Equus caballus BASP1, Brain abundant membrane attached signal protein 1

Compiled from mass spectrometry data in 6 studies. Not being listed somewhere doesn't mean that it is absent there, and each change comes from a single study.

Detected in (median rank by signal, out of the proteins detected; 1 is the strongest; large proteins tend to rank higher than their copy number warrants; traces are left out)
- blood serum [#12 of 66 (1 study)]
- myofibroblasts [#130 of 3200 (1 study)]
- seminal plasma [#180 of 550 (1 study)]
- dental pulp [#440 of 880 (1 study)]
- superficial digital flexor tendon [#1600 of 4600 (1 study)]
- deep digital flexor tendon [#1600 of 3900 (1 study)]
- right atrium [#1800 of 4800 (1 study)]
- common digital extensor tendon [#1800 of 3800 (1 study)]
- right ventricle [#2200 of 4600 (1 study)]
- left atrium [#2400 of 4500 (1 study)]
- left ventricle [#2600 of 4500 (1 study)]